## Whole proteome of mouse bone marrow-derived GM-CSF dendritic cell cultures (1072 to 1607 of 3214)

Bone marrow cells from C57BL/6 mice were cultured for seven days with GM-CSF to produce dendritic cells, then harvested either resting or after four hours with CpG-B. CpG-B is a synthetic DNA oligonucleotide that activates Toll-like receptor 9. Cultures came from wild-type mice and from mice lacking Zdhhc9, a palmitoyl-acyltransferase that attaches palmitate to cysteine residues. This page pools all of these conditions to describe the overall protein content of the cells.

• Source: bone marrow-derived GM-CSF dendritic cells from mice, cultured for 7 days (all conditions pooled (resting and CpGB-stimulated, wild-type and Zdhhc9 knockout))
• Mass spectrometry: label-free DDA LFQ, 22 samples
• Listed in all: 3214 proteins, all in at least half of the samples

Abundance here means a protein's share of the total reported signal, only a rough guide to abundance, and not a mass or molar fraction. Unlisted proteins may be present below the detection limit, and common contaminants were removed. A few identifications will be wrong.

• Aimp2  0.014%, seen in 21 of 22
• Uchl3/Uchl4  0.014%
• Sucla2  0.014%
• Lnpep  0.014%
• Mta2  0.014%
• Ruvbl2  0.014%
• Rap2b  0.014%
• Atp6v1f  0.014%
• Upf1  0.014%
• Acads  0.013%
• Luc7l2  0.013%
• Aimp1  0.013%
• Chchd3  0.013%
• Stat3  0.013%
• Tubb2a  0.013%, seen in 20 of 22
• Tap2  0.013%
• Smc1a  0.013%
• Dock2  0.013%
• Get3  0.013%
• Actr1b  0.013%
• Scpep1  0.013%
• Xpo1  0.013%
• Fen1  0.013%
• Prmt1  0.013%
• Rbm25  0.013%
• Pld4  0.013%
• Glrx3  0.013%
• Pdcd1lg2  0.013%
• Aacs  0.013%
• Dad1  0.013%, seen in 20 of 22
• Coro2a  0.013%
• Rac2  0.013%
• Sec31a  0.013%
• Psmd10  0.013%, seen in 19 of 22
• Ube2l3  0.013%
• Slc16a3  0.013%
• Sarnp  0.013%
• Sgta  0.013%
• Mcts1  0.013%
• Gpx1  0.013%, seen in 21 of 22
• Card9  0.013%
• Plxnd1  0.013%
• Kif5b  0.013%
• Nup62  0.013%, seen in 21 of 22
• Fnbp1  0.013%
• Rragc  0.013%
• Nfkb2  0.013%
• Arhgef1  0.013%
• Eif4a3  0.013%
• Cyria  0.013%
• Stx12  0.013%
• Impdh2  0.013%
• Snrpa  0.013%
• Smu1  0.013%
• Mrc1  0.013%
• Syngr2  0.013%
• Psmb10  0.013%
• Cdv3  0.013%
• Clint1  0.013%
• Nudc  0.013%
• Prkaca  0.013%
• Atp6v1d  0.013%
• Cope  0.013%
• Mgst1  0.013%
• Ndufa8  0.013%
• Ndufb4  0.013%
• Supt16h  0.012%
• Celf2  0.012%
• Asl  0.012%
• Mthfd2  0.012%
• Denr  0.012%
• Vps25  0.012%
• Stoml2  0.012%
• Ppp1r18  0.012%
• Adrm1  0.012%
• Sae1  0.012%
• Rel  0.012%
• Arrb2  0.012%
• Arf5  0.012%
• Tfrc  0.012%
• Abce1  0.012%
• Wdfy4  0.012%
• Tap1  0.012%
• Smap  0.012%, seen in 21 of 22
• Samsn1  0.012%
• Slc39a7  0.012%
• Skp1  0.012%
• Gcc2  0.012%, seen in 20 of 22
• Ankrd13a  0.012%
• Pabpn1  0.012%
• Gss  0.012%
• Sugt1  0.012%
• Prps1  0.012%
• Aif1  0.012%
• Rpl22l1  0.012%
• Map2k1  0.012%
• Ddx1  0.012%
• Snrpg  0.012%
• Ndufa13  0.012%
• Lars1  0.012%
• Elob  0.012%
• Acsl1  0.012%
• Ggh  0.012%
• Mthfd1  0.012%
• Magt1  0.012%
• Lrpprc  0.012%
• Chd4  0.012%
• Osbp  0.012%
• Ubqln1  0.012%, seen in 21 of 22
• Dock8  0.012%
• Mapkapk2  0.012%
• Mcm2  0.012%
• Emd  0.012%
• Abcf1  0.012%
• Rab32  0.012%
• Stt3b  0.012%
• Abcd1  0.012%
• Mpeg1  0.012%
• Ap2a2  0.012%
• Ndufa9  0.012%
• Mesd  0.012%
• Lxn  0.012%, seen in 21 of 22
• Ssrp1  0.012%
• Nup88  0.012%
• Rbm3  0.012%, seen in 18 of 22
• Atp5mg  0.012%, seen in 21 of 22
• Dcps  0.012%
• Xrn2  0.012%
• Myo1e  0.012%
• Iars2  0.012%
• Pgm2  0.012%
• Serpinb6  0.012%
• Stag2  0.012%
• Cbl  0.012%
• Lilrb4a  0.012%
• Atad3a  0.012%
• Ngp  0.012%, seen in 21 of 22
• Akr7a2  0.012%
• Cpsf6  0.012%
• Epb41l2  0.012%
• Aldh18a1  0.012%
• Atg7  0.012%
• Pmm2  0.012%
• Ppp1cb  0.012%, seen in 18 of 22
• Pdap1  0.012%
• Bzw1  0.012%
• Ndufs3  0.012%
• Rbpj  0.012%
• Arhgap17  0.012%
• Lonp1  0.012%
• Slk  0.012%
• Plpbp  0.011%
• Cbx5  0.011%
• Timm8a1  0.011%
• Mcm3  0.011%
• Dnm1l  0.011%
• Erap1  0.011%
• Gabarap/Gabarapl1  0.011%
• Nomo1  0.011%
• Rps6ka1  0.011%
• Dync1li1  0.011%
• Supt5h  0.011%
• Gmppb  0.011%
• Tmem165  0.011%
• Nudt5  0.011%, seen in 21 of 22
• Gart  0.011%
• Tomm34  0.011%
• Ear2  0.011%, seen in 21 of 22
• Sf3b4  0.011%, seen in 18 of 22
• Cpne1  0.011%
• Ndufb11  0.011%
• Hsd17b10  0.011%
• Raly  0.011%
• Decr1  0.011%
• Acadm  0.011%
• Gorasp2  0.011%
• Fmo5  0.011%
• Ccdc47  0.011%
• Mvd  0.011%, seen in 21 of 22
• Tbca  0.011%
• Cd48  0.011%
• Timm50  0.011%
• Nptn  0.011%
• Bri3bp  0.011%
• Hexa  0.011%
• Nln  0.011%
• Uba5  0.011%
• Ppt1  0.011%
• Mogs  0.011%
• Xpnpep1  0.011%
• Abi1  0.011%
• Tsg101  0.011%
• Gmfb  0.011%
• Tpp2  0.011%
• Osbpl8  0.011%
• Naa50  0.011%
• Hck  0.011%
• Prkcb  0.011%
• Rras  0.011%
• Tm9sf2  0.011%
• Znf207  0.011%
• Puf60  0.011%
• Acadvl  0.011%
• Tcea1  0.011%
• Spn  0.011%, seen in 20 of 22
• Gdi1  0.011%
• Gpd1l  0.011%
• Cdipt  0.011%, seen in 20 of 22
• Tars1  0.011%
• Mri1  0.011%
• Psmd5  0.011%
• Snf8  0.011%, seen in 21 of 22
• Comt  0.011%
• Ptpn18  0.011%
• Kpna4  0.011%
• Pld3  0.011%, seen in 20 of 22
• Mcm7  0.011%
• Mtarc2  0.011%
• Mcm5  0.011%
• Kcnab2  0.011%
• Smpdl3b  0.011%
• Tomm40  0.011%
• Eci1  0.011%
• Rab10  0.011%, seen in 15 of 22
• Srrm2  0.011%
• Apool  0.011%
• Ciapin1  0.011%
• Scamp1  0.011%
• Timm44  0.011%
• Rangap1  0.011%
• Dnpep  0.011%
• Ndufb10  0.011%
• Was  0.011%
• Ankrd44  0.011%
• Ube2k  0.011%
• Rbm14  0.011%
• Naa15  0.011%
• Pfdn2  0.01%
• Gvin1  0.01%
• Ilf2  0.01%
• Tmsb10  0.01%, seen in 20 of 22
• Ubap2l  0.01%
• Diaph2  0.01%
• Bclaf1  0.01%
• Acot8  0.01%
• Sfxn3  0.01%
• Ap2a1  0.01%
• Mcm6  0.01%
• Trappc3  0.01%
• Rpl36a  0.01%, seen in 14 of 22
• FAM120A  0.01%
• Acp1  0.01%, seen in 21 of 22
• Mfge8  0.01%
• Dusp3  0.01%
• Atp2b1  0.01%
• Acot9/Acot10  0.01%
• Camk2g  0.01%
• Ppp3ca  0.01%
• Fkbp4  0.01%
• Prpf40a  0.01%
• Fkbp15  0.01%
• G3bp2  0.01%
• Nmes1  0.01%, seen in 17 of 22
• Dhrs7  0.01%
• Nagk  0.01%
• Hibadh  0.01%
• Nrdc  0.01%
• Spr  0.01%
• Vac14  0.01%
• Irf5  0.01%
• Kgd4  0.01%, seen in 19 of 22
• Lmnb2  0.01%
• Ube2m  0.01%
• Sumo1  0.01%
• Casp3  0.01%
• Mthfd1l  0.01%
• Dazap1  0.01%
• Cers2  0.01%, seen in 21 of 22
• Pdcd5  0.01%
• Sash3  0.01%, seen in 20 of 22
• Hypk  0.01%, seen in 19 of 22
• Acsl5  0.01%
• Ftl1  0.01%, seen in 21 of 22
• Cops4  0.01%
• Pafah1b2  0.01%, seen in 21 of 22
• Drg2  0.01%
• Myo9b  0.01%
• Ncstn  0.01%
• Ctbp2  0.01%
• Il1b  0.01%, seen in 12 of 22
• Eif3m  0.01%
• Uba2  0.01%
• Ctnnd1  0.01%
• Lims1  0.01%
• Nqo1  0.01%
• Ppp1cc  0.01%, seen in 20 of 22
• Csnk2a1  0.01%
• Ranbp3  0.01%
• Myo5a  0.01%
• Tpr  0.01%
• Ndufv2  0.01%
• Stom  0.01%
• Prcp  0.01%
• Crlf3  0.01%
• Epx  0.0099%, seen in 20 of 22
• Ap3b1  0.0099%
• Stat5a  0.0099%
• Cd9  0.0099%
• Suclg1  0.0099%
• Sptlc1  0.0099%
• Ola1  0.0098%
• Mtap  0.0098%
• Ifi211  0.0098%
• Chmp5  0.0098%
• Alg5  0.0098%
• Ube2d2  0.0098%, seen in 19 of 22
• Acad9  0.0098%
• Dhrs1  0.0098%
• Ndufs1  0.0098%
• P2rx4  0.0098%, seen in 21 of 22
• Srprb  0.0098%
• Pdk3  0.0097%
• Huwe1  0.0097%
• Eif1/Eif1b  0.0097%, seen in 20 of 22
• Pip4k2a  0.0097%
• Aldh1a2  0.0097%
• Git2  0.0097%
• Gnas  0.0096%
• Rsu1  0.0096%
• Atxn2l  0.0096%
• Adss2  0.0096%
• Aip  0.0096%
• Ptgr3  0.0096%
• Cnbp  0.0096%
• Cops2  0.0096%
• Ufc1  0.0096%
• Edc4  0.0096%
• Ndufb5  0.0096%
• Tnfaip8l2  0.0096%
• Hmgn2  0.0095%
• Plaa  0.0095%
• Sec23b  0.0095%
• Cybc1  0.0095%
• Ech1  0.0095%
• Srrt  0.0095%
• Ndufa10  0.0095%
• Pcnp  0.0095%
• Skap2  0.0095%
• Rrm1  0.0094%
• Srp68  0.0094%
• Lipa  0.0094%
• Ddx19a  0.0094%
• Hmgcl  0.0094%
• Pnn  0.0094%
• Tlr2  0.0094%
• Ppm1g  0.0093%
• Ctnna1  0.0093%
• Arl1  0.0093%
• Rab3d  0.0093%
• Nup93  0.0093%
• Fxr1  0.0093%
• Tmed4  0.0093%
• Nucb2  0.0093%
• Idi1  0.0093%
• Ecpas  0.0093%
• Prpf31  0.0093%
• Nqo2  0.0093%
• Ppid  0.0093%
• Eea1  0.0093%
• Mars1  0.0093%
• S100a13  0.0093%, seen in 19 of 22
• Pfas  0.0092%
• Ppme1  0.0092%
• Ube2i  0.0092%, seen in 19 of 22
• Parp1  0.0092%
• Aldh16a1  0.0092%
• Srm  0.0092%
• Spag9  0.0092%
• Rin3  0.0092%
• Amdhd2  0.0092%
• Evl  0.0091%
• Casp1  0.0091%
• Letm1  0.0091%
• Arhgef6  0.0091%
• Def6  0.0091%
• Mrpl12  0.0091%, seen in 21 of 22
• Tmed2  0.0091%
• Cpsf7  0.0091%
• Lsm8  0.0091%
• Eif4g2  0.0091%
• Purb  0.0091%
• Psat1  0.0091%
• Gmpr2  0.0091%
• Adss1  0.0091%
• Gns  0.009%
• Chmp2a  0.009%
• Aldh3b1  0.009%
• Cd82  0.009%
• Cpt1a  0.009%
• Samm50  0.009%
• Ptrh2  0.009%, seen in 21 of 22
• Ehbp1l1  0.0089%
• Elmo2  0.0089%
• Top2a  0.0089%
• Clec6a  0.0089%
• Fhod1  0.0089%
• Alcam  0.0089%
• Cox6b1  0.0089%, seen in 19 of 22
• Grk2  0.0089%
• Stx4  0.0089%
• Rab4b  0.0089%
• Pgrmc1  0.0089%
• Ctbp1  0.0088%, seen in 21 of 22
• Ctnnbl1  0.0088%
• Nutf2  0.0088%, seen in 21 of 22
• Ppp2r5c  0.0088%
• Safb  0.0088%
• Esyt2  0.0088%
• Sh3kbp1  0.0088%
• Gng2  0.0088%
• Ikbkb  0.0088%
• Pgrmc2  0.0088%
• Cops6  0.0087%
• Scamp3  0.0087%
• Lsm2  0.0087%, seen in 21 of 22
• Pald1  0.0087%
• Uchl5  0.0087%
• Acsl4  0.0087%
• Sh3glb1  0.0087%, seen in 21 of 22
• Fkbp5  0.0087%
• Hsph1  0.0087%
• Smc3  0.0086%
• Ppp1r7  0.0086%
• Rad23b  0.0086%
• Abr  0.0086%
• Nup155  0.0086%
• Sart1  0.0086%
• Sptan1  0.0086%
• Tm9sf3  0.0086%
• Acadsb  0.0086%
• Snw1  0.0086%
• Degs1  0.0086%
• Rftn1  0.0086%
• Stx8  0.0086%
• Rcn2  0.0086%, seen in 21 of 22
• Bcl2l13  0.0086%
• Myo18a  0.0085%
• Prpsap1  0.0085%
• Smarcb1  0.0085%
• Gmps  0.0085%
• Poglut1  0.0085%
• Eci2  0.0085%
• Clpp  0.0085%
• Copg2  0.0085%
• Ppp2r2a  0.0085%
• Adk  0.0085%, seen in 20 of 22
• Ptk2b  0.0085%
• Rab11fip1  0.0085%
• Prex1  0.0085%
• Cdc5l  0.0085%
• Strn  0.0085%
• Ubr4  0.0084%
• Dpp7  0.0084%
• Rexo2  0.0084%
• Preb  0.0084%
• Picalm  0.0084%
• Usp9x  0.0084%
• Rab5b  0.0084%
• Abhd12  0.0084%
• Stt3a  0.0084%
• Sh3gl1  0.0083%
• Chordc1  0.0083%
• Tsnax  0.0083%, seen in 21 of 22
• Praf2  0.0083%
• Eif2a  0.0083%
• Tbc1d13  0.0083%
• Rassf2  0.0083%
• Yars1  0.0083%
• Dok2  0.0083%
• Vps26b  0.0083%
• Mia3  0.0083%
• Bud31  0.0083%
• Pfdn1  0.0083%
• Pnkp  0.0083%
• Csde1  0.0082%
• Bid  0.0082%, seen in 20 of 22
• Fam177a1  0.0082%
• Cd86  0.0082%
• Cmas  0.0082%
• Psme3  0.0082%
• Rpa1  0.0082%
• Msra  0.0082%
• Lipe  0.0082%
• Edf1  0.0082%
• Rp2  0.0082%
• Gbp5  0.0082%
• Acot2  0.0082%
• Dnmt1  0.0082%
• Ubqln2  0.0082%
• Slc7a5  0.0081%
• Rcsd1  0.0081%, seen in 20 of 22
• Mat2b  0.0081%, seen in 21 of 22
• Pycr2  0.0081%
• Pygb  0.0081%
• Ist1  0.0081%
• Ptpn12  0.0081%
• Gfpt1  0.0081%
• Acap1  0.0081%
• Ier3ip1  0.0081%
• Lpcat3  0.0081%
• Ppp6r1  0.0081%
• Unc93b1  0.0081%
• Slc25a1  0.0081%
• Txndc12  0.008%, seen in 21 of 22
• Tnfaip8  0.008%
• Diablo  0.008%
• Ifi204  0.008%
• Pdhx  0.008%, seen in 21 of 22
• Tpm1  0.008%, seen in 20 of 22
• Rheb  0.008%, seen in 21 of 22
• Acbd3  0.008%
• Psmb7  0.008%
• Plekha2  0.008%
• Lrrc47  0.008%
• Hspbp1  0.008%
• Map2k2  0.0079%
• Brox  0.0079%
• U2surp  0.0079%
• Ndufs2  0.0079%
• Nploc4  0.0079%
• Aim2  0.0079%, seen in 21 of 22
• Cpne2  0.0079%
• Lzic  0.0079%, seen in 21 of 22
• Ncln  0.0079%
• Gcn1  0.0079%
• Tbcb  0.0079%